# Cricetulus griseus I79_004735 – 60S ribosomal protein L30 [G3H3C0]

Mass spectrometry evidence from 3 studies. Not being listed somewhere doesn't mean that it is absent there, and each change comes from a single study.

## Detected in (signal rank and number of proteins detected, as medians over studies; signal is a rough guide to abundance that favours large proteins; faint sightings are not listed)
- CHO-K1GS cells [rank 300 of 4700 (1 study)]
- CHO-K1 cells [rank 1100 of 3700 (2 studies, 1000 to 1100)]

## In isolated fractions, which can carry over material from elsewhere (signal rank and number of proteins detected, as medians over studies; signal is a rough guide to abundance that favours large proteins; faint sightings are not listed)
- CHO cells, subcellular fractions pooled [rank 130 of 4600 (1 study)]